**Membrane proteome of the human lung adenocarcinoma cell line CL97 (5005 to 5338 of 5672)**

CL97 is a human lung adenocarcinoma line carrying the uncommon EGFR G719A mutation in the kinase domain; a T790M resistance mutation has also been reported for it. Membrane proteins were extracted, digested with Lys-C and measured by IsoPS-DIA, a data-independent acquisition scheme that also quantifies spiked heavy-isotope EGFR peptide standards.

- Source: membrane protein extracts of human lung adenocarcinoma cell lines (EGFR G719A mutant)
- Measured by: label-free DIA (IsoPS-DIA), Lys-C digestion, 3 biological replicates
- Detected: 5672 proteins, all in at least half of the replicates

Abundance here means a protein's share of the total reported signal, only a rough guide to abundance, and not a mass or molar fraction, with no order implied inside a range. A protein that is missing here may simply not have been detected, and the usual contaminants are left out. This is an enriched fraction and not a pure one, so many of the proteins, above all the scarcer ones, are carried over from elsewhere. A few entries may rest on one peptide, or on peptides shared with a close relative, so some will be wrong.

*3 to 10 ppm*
- AASS [Q9UDR5] | annotated in: mitochondrion
- ABCD2 [Q9UBJ2] | annotated in: peroxisome
- ABCG1 [P45844] | annotated in: endoplasmic reticulum and Golgi
- ACADS [P16219] | annotated in: mitochondrion
- ACP6 [Q9NPH0] | annotated in: mitochondrion
- ACVR2A [P27037] | annotated in: cell membrane
- ADAM22 [Q9P0K1] | annotated in: cell membrane and cell projection
- ADAM28 [Q9UKQ2] | annotated in: cell membrane and secreted
- ADCK5 [Q3MIX3] | annotated in: membrane
- ADO [Q96SZ5]
- AGAP1 [Q9UPQ3] | annotated in: cytoplasm
- AGO3/AGO4/AGO2/… [Q9H9G7] | annotated in: cytoplasm and p-body
- AKAP8 [O43823] | annotated in: nucleus and nucleolus
- AKAP8L [Q9ULX6] | annotated in: nucleus and pml body
- AKAP9 [Q99996] | annotated in: Golgi and cytoplasm
- AKR1A1 [P14550] | annotated in: cytoplasm and cytosol
- AKR7A2 [O43488] | annotated in: mitochondrion and Golgi
- ALAS1 [P13196] | annotated in: mitochondrion
- ALG13 [Q9NP73] | annotated in: endoplasmic reticulum
- AMFR [Q9UKV5] | annotated in: endoplasmic reticulum
- AMMECR1 [Q9Y4X0] | annotated in: nucleus
- ANKRD46 [Q86W74] | annotated in: membrane
- AP5M1 [Q9H0R1] | annotated in: cytoplasm and cytosol
- APOO [Q9BUR5] | annotated in: mitochondrion and secreted
- APPL2 [Q8NEU8] | annotated in: early endosome membrane and nucleus
- APRT [P07741] | annotated in: cytoplasm
- ARFGEF1 [Q9Y6D6] | annotated in: cytoplasm and perinuclear region
- ARHGEF11 [O15085] | annotated in: cytoplasm and membrane
- ARID2 [Q68CP9] | annotated in: nucleus
- ARPC1A [Q92747] | annotated in: cytoplasm and cytoskeleton
- ASS1 [P00966] | annotated in: cytoplasm and cytosol
- ATAD2 [Q6PL18] | annotated in: nucleus
- ATG2A [Q2TAZ0] | annotated in: preautophagosomal structure membrane and lipid droplet
- ATP2B3 [Q16720] | annotated in: cell membrane and presynaptic cell membrane
- ATP5MF [P56134] | annotated in: mitochondrion
- ATP6V1G1 [O75348] | annotated in: apical cell membrane
- ATPAF2 [Q8N5M1] | annotated in: mitochondrion
- BABAM2 [Q9NXR7] | annotated in: cytoplasm and nucleus
- BAG5 [Q9UL15]
- BAX [Q07812] | annotated in: mitochondrion and cytoplasm
- BCAS2 [O75934] | annotated in: nucleus and nucleolus
- BECN1 [Q14457] | annotated in: cytoplasm and Golgi
- BEND3 [Q5T5X7] | annotated in: nucleus and nucleolus
- BPIFB1 [Q8TDL5] | annotated in: secreted
- BRD2 [P25440] | annotated in: nucleus and chromosome
- BTAF1 [O14981] | annotated in: nucleus
- BTBD9 [Q96Q07]
- C16orf89 [Q6UX73] | annotated in: secreted
- CACNA2D1 [P54289] | annotated in: membrane and cell membrane
- CACTIN [Q8WUQ7] | annotated in: nucleus and cytoplasm
- CAMSAP2 [Q08AD1] | annotated in: cytoplasm and cytoskeleton
- CBL [P22681] | annotated in: cytoplasm and cell membrane
- CDC16 [Q13042] | annotated in: cytoplasm and cytoskeleton
- CDCA3 [Q99618] | annotated in: cytoplasm and cytosol
- CDH3 [P22223] | annotated in: cell membrane
- CDK5RAP1 [Q96SZ6] | annotated in: mitochondrion
- CDV3 [Q9UKY7] | annotated in: cytoplasm
- CDYL [Q9Y232] | annotated in: nucleus and chromosome
- CENPB [P07199] | annotated in: nucleus and chromosome
- CEP131 [Q9UPN4] | annotated in: cytoplasm and cytoskeleton
- CERS1 [P27544] | annotated in: endoplasmic reticulum
- CETN1 [Q12798] | annotated in: cytoplasm and cytoskeleton
- CFI [P05156] | annotated in: secreted and extracellular space
- CGGBP1 [Q9UFW8] | annotated in: nucleus
- CHAF1A [Q13111] | annotated in: nucleus
- CHST11 [Q9NPF2] | annotated in: Golgi
- CHSY3 [Q70JA7] | annotated in: Golgi
- CHUK [O15111] | annotated in: cytoplasm and nucleus
- CIAO3 [Q9H6Q4]
- CLCN2 [P51788] | annotated in: cell membrane and basolateral cell membrane
- CNK3/IPCEF1/CNKSR3 [G9CGD6]
- COA6 [Q5JTJ3] | annotated in: mitochondrion
- CORO1A [P31146] | annotated in: cytoplasm and cytoskeleton
- COX6B1 [P14854] | annotated in: mitochondrion
- CREB3L1 [Q96BA8] | annotated in: endoplasmic reticulum and nucleus
- CWF19L1 [Q69YN2]
- CYB5R4 [Q7L1T6] | annotated in: endoplasmic reticulum
- DHTKD1 [Q96HY7] | annotated in: mitochondrion
- DHX32 [Q7L7V1] | annotated in: nucleus and mitochondrion
- DIP2C [Q9Y2E4]
- DNAJB4 [Q9UDY4] | annotated in: cytoplasm and cell membrane
- DNAJC8 [O75937] | annotated in: nucleus
- DYNLT1 [P63172] | annotated in: Golgi and cytoplasm
- EIF2B4 [Q9UI10] | annotated in: cytoplasm and cytosol
- EIF2B5 [Q13144] | annotated in: cytoplasm and cytosol
- EMC8 [O43402] | annotated in: endoplasmic reticulum
- EPPK1 [P58107] | annotated in: cytoplasm and cytoskeleton
- ERCC4 [Q92889] | annotated in: nucleus and chromosome
- ERI3 [O43414]
- ESYT3 [A0FGR9] | annotated in: cell membrane and endoplasmic reticulum
- ETNK1 [Q9HBU6] | annotated in: cytoplasm
- EXOSC1 [Q9Y3B2] | annotated in: nucleus and nucleolus
- EXOSC9 [Q06265] | annotated in: cytoplasm and nucleus
- F10 [P00742] | annotated in: secreted
- FAHD2B/FAHD2A [Q6P2I3] | annotated in: mitochondrion
- FAM136A [Q96C01]
- FAM83H [Q6ZRV2] | annotated in: cytoplasm and cytoskeleton
- FAM8A1 [Q9UBU6] | annotated in: membrane
- FARS2 [O95363] | annotated in: mitochondrion
- FASTKD3 [Q14CZ7] | annotated in: mitochondrion
- FBXO30 [Q8TB52]
- FGFR2 [P21802] | annotated in: cell membrane and Golgi
- FLCN [Q8NFG4] | annotated in: lysosome and cytoplasm
- FXR2 [P51116] | annotated in: cytoplasm and cytoplasmic ribonucleoprotein granule
- GCA [P28676] | annotated in: cytoplasm and cytoplasmic granule membrane
- GCC1 [Q96CN9] | annotated in: cytoplasm and Golgi
- GDAP2 [Q9NXN4]
- GFUS [Q13630]
- GJB3 [O75712] | annotated in: cell membrane and cell junction
- GMPR2 [Q9P2T1]
- GPATCH4 [Q5T3I0]
- GPHN [Q9NQX3] | annotated in: postsynaptic cell membrane and cell membrane
- GPRIN2 [O60269]
- HACL1 [Q9UJ83] | annotated in: peroxisome
- HAVCR1 [Q96D42] | annotated in: cell membrane
- HDHD5 [Q9BXW7]
- HERC2 [O95714] | annotated in: cytoplasm and cytoskeleton
- HLA-DRA [P01903] | annotated in: cell membrane and endoplasmic reticulum
- HMGN1 [P05114] | annotated in: nucleus and cytoplasm
- HMMR [O75330] | annotated in: cell surface and cytoplasm
- HPN [P05981] | annotated in: cell membrane and apical cell membrane
- HPS5 [Q9UPZ3] | annotated in: cytoplasm and cytosol
- HS6ST2 [Q96MM7] | annotated in: membrane
- HTRA2 [O43464] | annotated in: mitochondrion and endoplasmic reticulum
- IFIT1 [P09914] | annotated in: cytoplasm
- IFT122 [Q9HBG6] | annotated in: cell projection and cilium
- IFT56 [A0AVF1] | annotated in: cell projection and cilium
- IGSF1 [Q8N6C5] | annotated in: membrane and secreted
- INTS6 [Q9UL03] | annotated in: nucleus and chromosome
- IPO11 [Q9UI26] | annotated in: cytoplasm and nucleus
- IQCH [Q86VS3]
- ISYNA1 [Q9NPH2] | annotated in: cytoplasm
- ITGA4 [P13612] | annotated in: membrane
- ITGA9 [Q13797] | annotated in: membrane
- IVL [P07476] | annotated in: cytoplasm
- KCNQ5 [Q9NR82] | annotated in: cell membrane
- KIAA1217 [Q5T5P2] | annotated in: cytoplasm and cytoskeleton
- KIF1B [O60333] | annotated in: cytoplasm and cytoskeleton
- KIF22 [Q14807] | annotated in: nucleus and cytoplasm
- KIF3B [O15066] | annotated in: cytoplasm and cytoskeleton
- KRIT1 [O00522] | annotated in: cytoplasm and cytoskeleton
- KYAT3 [Q6YP21]
- LIN54 [Q6MZP7] | annotated in: nucleus
- LLGL2 [Q6P1M3] | annotated in: cytoplasm
- LRRFIP2 [Q9Y608]
- LRSAM1 [Q6UWE0] | annotated in: cytoplasm
- LSM6 [P62312] | annotated in: cytoplasm and nucleus
- MANBAL [Q9NQG1] | annotated in: membrane
- MAP2K6 [P52564] | annotated in: nucleus and cytoplasm
- MAP7D1 [Q3KQU3] | annotated in: cytoplasm and cytoskeleton
- MAPRE2 [Q15555] | annotated in: cytoplasm and cytoskeleton
- MECP2 [P51608] | annotated in: nucleus
- MED20 [Q9H944] | annotated in: nucleus
- MFSD14A [Q96MC6] | annotated in: membrane
- MINK1 [Q8N4C8] | annotated in: cytoplasm and postsynaptic density
- MON1B [Q7L1V2]
- MORF4L1 [Q9UBU8] | annotated in: nucleus
- MORF4L2 [Q15014] | annotated in: nucleus
- MPHOSPH10 [O00566] | annotated in: nucleus and nucleolus
- MRPL17 [Q9NRX2] | annotated in: mitochondrion
- MRPL27 [Q9P0M9] | annotated in: mitochondrion
- MRPL58 [Q14197] | annotated in: mitochondrion
- MRPS25 [P82663] | annotated in: mitochondrion
- MRPS28 [Q9Y2Q9] | annotated in: mitochondrion
- MSI2 [Q96DH6] | annotated in: cytoplasm
- MSTO1 [Q9BUK6] | annotated in: mitochondrion and cytoplasm
- MTARC1 [Q5VT66] | annotated in: mitochondrion and membrane
- MUC16 [Q8WXI7] | annotated in: cell membrane and secreted
- MX1 [P20591] | annotated in: cytoplasm and endoplasmic reticulum
- MYH14 [Q7Z406]
- MYL6B [P14649]
- MYO5B [Q9ULV0] | annotated in: cytoplasm
- NAE1 [Q13564] | annotated in: cell membrane
- NCKIPSD [Q9NZQ3] | annotated in: nucleus
- NCOR1 [O75376] | annotated in: nucleus
- NCR3LG1 [Q68D85] | annotated in: cell membrane
- NDUFC1 [O43677] | annotated in: mitochondrion
- NELFA [Q9H3P2] | annotated in: nucleus
- NEPRO [Q6NW34] | annotated in: nucleus and nucleolus
- NHLH2 [Q02577] | annotated in: nucleus
- NHLRC2 [Q8NBF2] | annotated in: cytoplasm and cytosol
- NLRP2 [Q9NX02] | annotated in: cytoplasm
- NOA1 [Q8NC60] | annotated in: mitochondrion
- NPEPL1 [Q8NDH3]
- NSUN5P2 [Q63ZY6]
- NUBPL [Q8TB37] | annotated in: mitochondrion
- OSBP2 [Q969R2] | annotated in: membrane and cytoplasmic vesicle
- OSBPL11 [Q9BXB4] | annotated in: late endosome membrane and Golgi
- OSBPL9 [Q96SU4] | annotated in: late endosome membrane and Golgi
- OXNAD1 [Q96HP4]
- P2RX5 [Q93086] | annotated in: cell membrane
- P3H3 [Q8IVL6] | annotated in: endoplasmic reticulum
- PAG1 [Q9NWQ8] | annotated in: cell membrane
- PARS2 [Q7L3T8] | annotated in: mitochondrion
- PCGF2 [P35227] | annotated in: nucleus
- PCM1 [Q15154] | annotated in: cytoplasm and cytoskeleton
- PDCD4 [Q53EL6] | annotated in: nucleus and cytoplasm
- PDSS2 [Q86YH6] | annotated in: mitochondrion
- PFAS [O15067] | annotated in: cytoplasm
- PFDN5 [Q99471] | annotated in: nucleus and cytoplasm
- PFKFB3 [Q16875]
- PGAP4 [Q9BRR3] | annotated in: Golgi
- PHF3 [Q92576]
- PHTF1 [Q9UMS5] | annotated in: endoplasmic reticulum and Golgi
- PIK3R2 [O00459]
- PISD [Q9UG56] | annotated in: mitochondrion and cytoplasm
- PLCH1 [Q4KWH8] | annotated in: cytoplasm and membrane
- PLEKHA2 [Q9HB19] | annotated in: cytoplasm and cell membrane
- PLIN2 [Q99541] | annotated in: membrane and lipid droplet
- PLXDC2 [Q6UX71] | annotated in: membrane
- POF1B [Q8WVV4] | annotated in: cell junction and tight junction
- POGLUT1 [Q8NBL1] | annotated in: endoplasmic reticulum
- POGLUT2 [Q6UW63] | annotated in: endoplasmic reticulum
- POLA1 [P09884] | annotated in: nucleus and cytoplasm
- POLB [P06746] | annotated in: nucleus and cytoplasm
- POLR3C [Q9BUI4] | annotated in: nucleus
- POP1 [Q99575] | annotated in: nucleus and nucleolus
- POTEKP [Q9BYX7] | annotated in: cytoplasm and cytoskeleton
- PPM1B [O75688] | annotated in: cytoplasm and cytosol
- PPP2R3C [Q969Q6] | annotated in: nucleus and cytoplasm
- PPP2R5C [Q13362] | annotated in: nucleus and chromosome
- PPP4C [P60510] | annotated in: cytoplasm and nucleus
- PRKRA [O75569] | annotated in: cytoplasm and perinuclear region
- PTGR3 [Q8N4Q0] | annotated in: peroxisome
- PTP4A3 [O75365] | annotated in: cell membrane and early endosome
- PXYLP1 [Q8TE99] | annotated in: Golgi
- QSER1 [Q2KHR3] | annotated in: chromosome
- RAB11FIP5 [Q9BXF6] | annotated in: cytoplasm and recycling endosome membrane
- RAB42 [Q8N4Z0] | annotated in: membrane
- RALGAPA1 [Q6GYQ0] | annotated in: cytoplasm and nucleus
- RALGAPA2 [Q2PPJ7] | annotated in: cytoplasm
- RANBP3 [Q9H6Z4] | annotated in: cytoplasm and nucleus
- RCE1 [Q9Y256] | annotated in: endoplasmic reticulum
- RCN2 [Q14257] | annotated in: endoplasmic reticulum
- RELCH [Q9P260] | annotated in: recycling endosome and Golgi
- RHBDD3 [Q9Y3P4] | annotated in: membrane
- RHBDF2 [Q6PJF5] | annotated in: endoplasmic reticulum and cell membrane
- RIN1 [Q13671] | annotated in: cytoplasm and membrane
- RIOX2 [Q8IUF8] | annotated in: nucleus and nucleolus
- RPA2 [P15927] | annotated in: nucleus and pml body
- RPAP3 [Q9H6T3]
- RPS21 [P63220] | annotated in: cytoplasm and cytosol
- RPS29 [P62273] | annotated in: cytoplasm and cytosol
- RPS6KB1 [P23443] | annotated in: synapse and synaptosome
- RSL24D1 [Q9UHA3] | annotated in: nucleus and nucleolus
- S100A14 [Q9HCY8] | annotated in: cytoplasm
- S100A4 [P26447] | annotated in: secreted and nucleus
- SACS [Q9NZJ4] | annotated in: cytoplasm
- SAMD9 [Q5K651] | annotated in: cytoplasm
- SARNP [P82979] | annotated in: nucleus
- SASS6 [Q6UVJ0] | annotated in: cytoplasm and cytoskeleton
- SDK1 [Q7Z5N4] | annotated in: cell membrane and synapse
- SELENOH [Q8IZQ5]
- SELENON [Q9NZV5] | annotated in: endoplasmic reticulum
- SEMA3C [Q99985] | annotated in: secreted
- SEMA3E [O15041] | annotated in: secreted
- SEMA4D [Q92854] | annotated in: cell membrane
- SERPINB6 [P35237] | annotated in: cytoplasm
- SFXN5 [Q8TD22] | annotated in: mitochondrion
- SGSM3 [Q96HU1] | annotated in: cytoplasm
- SHCBP1 [Q8NEM2] | annotated in: midbody and cytoplasm
- SLC25A42 [Q86VD7] | annotated in: mitochondrion
- SLC36A1 [Q7Z2H8] | annotated in: cell membrane and apical cell membrane
- SLC36A4 [Q6YBV0] | annotated in: lysosome
- SLC37A1 [P57057] | annotated in: endoplasmic reticulum
- SLC38A7 [Q9NVC3] | annotated in: lysosome and cell projection
- SLC39A11 [Q8N1S5] | annotated in: cell membrane and nucleus
- SLC41A2 [Q96JW4] | annotated in: cell membrane
- SLC47A1 [Q96FL8] | annotated in: cell membrane and apical cell membrane
- SLC8A1 [P32418] | annotated in: cell membrane
- SMAD2 [Q15796] | annotated in: cytoplasm and nucleus
- SMARCAD1 [Q9H4L7] | annotated in: nucleus and chromosome
- SMG6 [Q86US8] | annotated in: nucleus and nucleolus
- SMG8 [Q8ND04]
- SMURF1 [Q9HCE7] | annotated in: cytoplasm and cell membrane
- SMYD3 [Q9H7B4] | annotated in: cytoplasm and nucleus
- SNAP25 [P60880] | annotated in: cytoplasm and perinuclear region
- SOS2 [Q07890]
- SPIRE1 [Q08AE8] | annotated in: cytoplasm and cytoskeleton
- SPRED2 [Q7Z698] | annotated in: cell membrane and cytoplasmic vesicle
- SPRING1 [Q9H741] | annotated in: Golgi
- SRD5A1 [P18405] | annotated in: microsome membrane and endoplasmic reticulum
- ST6GALNAC3 [Q8NDV1] | annotated in: Golgi
- STAU2 [Q9NUL3] | annotated in: cytoplasm and nucleus
- STK26 [Q9P289] | annotated in: cytoplasm and Golgi
- STK3 [Q13188] | annotated in: cytoplasm and nucleus
- SULT1C2 [O00338] | annotated in: cytoplasm and lysosome
- TACC2 [O95359] | annotated in: cytoplasm and nucleus
- TAF2 [Q6P1X5] | annotated in: nucleus
- TAF6L [Q9Y6J9] | annotated in: nucleus
- TAFAZZIN [Q16635] | annotated in: mitochondrion and cytoplasm
- TEAD1/TEAD4/TEAD2/… [P28347] | annotated in: nucleus
- TENM4 [Q6N022] | annotated in: cell membrane and cell projection
- TGFBRAP1 [Q8WUH2] | annotated in: cytoplasm and early endosome
- THADA [Q6YHU6]
- THOP1 [P52888] | annotated in: cytoplasm
- TLR5 [O60602] | annotated in: cell membrane
- TMC5 [Q6UXY8] | annotated in: membrane
- TMED8 [Q6PL24]
- TMEM123 [Q8N131] | annotated in: membrane
- TMEM129 [A0AVI4] | annotated in: endoplasmic reticulum
- TMPRSS2 [O15393] | annotated in: cell membrane and secreted
- TMUB1 [Q9BVT8] | annotated in: membrane and postsynaptic cell membrane
- TNFRSF10D [Q9UBN6] | annotated in: membrane
- TPM2 [P07951] | annotated in: cytoplasm and cytoskeleton
- TPT1 [P13693] | annotated in: cytoplasm
- TRABD2A [Q86V40] | annotated in: cell membrane
- TRIM2 [Q9C040] | annotated in: cytoplasm
- TRMT1L [Q7Z2T5] | annotated in: nucleus and nucleolus
- TRMT2A [Q8IZ69] | annotated in: cytoplasm and cytosol
- TSPAN6 [O43657] | annotated in: membrane
- TTC39A [Q5SRH9]
- TTC41P [Q6P2S7] | annotated in: cytoplasm
- TTF1 [Q15361] | annotated in: nucleus and nucleolus
- TUBGCP5 [Q96RT8] | annotated in: cytoplasm and cytoskeleton
- UBE2L6 [O14933]
- UBL5 [Q9BZL1] | annotated in: cytoplasm and nucleus
- UGT1A6 [P19224] | annotated in: microsome and endoplasmic reticulum
- USP30 [Q70CQ3] | annotated in: mitochondrion
- USP54 [Q70EL1]
- VARS2 [Q5ST30] | annotated in: mitochondrion
- VILL [O15195]
- VPS13B [Q7Z7G8] | annotated in: recycling endosome membrane and cytoplasmic vesicle
- VPS54 [Q9P1Q0] | annotated in: Golgi and membrane
- VWA1 [Q6PCB0] | annotated in: secreted and extracellular space
- WDR45 [Q9Y484] | annotated in: preautophagosomal structure and cytoplasm
- WDR59 [Q6PJI9] | annotated in: lysosome
- XAGE1A [Q9HD64]
- YEATS4 [O95619] | annotated in: nucleus
- ZBTB8OS [Q8IWT0]
- ZC3H18 [Q86VM9] | annotated in: nucleus
- ZC3H4 [Q9UPT8] | annotated in: chromosome
- ZC3H7A [Q8IWR0] | annotated in: nucleus
- ZNFX1 [Q9P2E3] | annotated in: mitochondrion and cytoplasm